== Equus caballus CLASP1 Uncharacterized protein ==

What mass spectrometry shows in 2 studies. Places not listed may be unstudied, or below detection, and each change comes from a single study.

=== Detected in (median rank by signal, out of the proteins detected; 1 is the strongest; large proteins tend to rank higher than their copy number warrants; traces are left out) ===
* right ventricle — no. 1800 of 4600 (1 study)
* left atrium — no. 1800 of 4500 (1 study)
* left ventricle — no. 1800 of 4500 (1 study)
* right atrium — no. 1900 of 4800 (1 study)
* superficial digital flexor tendon — no. 3100 of 4600 (1 study)